## BT_3885, Putative phosphohydrolase, Icc family, Bacteroides thetaiotaomicron

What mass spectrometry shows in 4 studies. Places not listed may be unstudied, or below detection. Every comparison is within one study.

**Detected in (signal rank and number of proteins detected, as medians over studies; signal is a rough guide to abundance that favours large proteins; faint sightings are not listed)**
  cultured cells (Bacteroides thetaiotaomicron with Agathobacter rectalis); no. 1100 of 2000 (1 study)
  cultured cells; no. 1200 of 2000 (3 studies, 440 to 1300)

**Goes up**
  egg-white protein vs glucose as sole carbon source, in Bacteroides thetaiotaomicron VPI-5482 cultures in minimal medium: 4x (n=3)
  mucin vs glucose as sole carbon source, in Bacteroides thetaiotaomicron VPI-5482 cultures in minimal medium: 4.8x (n=3)
  soy protein vs glucose as sole carbon source, in Bacteroides thetaiotaomicron VPI-5482 cultures in minimal medium: 3x (n=3)
  egg-white protein vs yeast protein as sole carbon source, in Bacteroides thetaiotaomicron VPI-5482 cultures in minimal medium: 2.1x (n=4)
  rokA (glucokinase) deletion vs wild type, in whole cells of Bacteroides thetaiotaomicron VPI-5482: 1.9x (n=5)
  rokA deletion in ppGpp0 background vs ppGpp0 alone, in whole cells of Bacteroides thetaiotaomicron VPI-5482: 2.1x (n=6)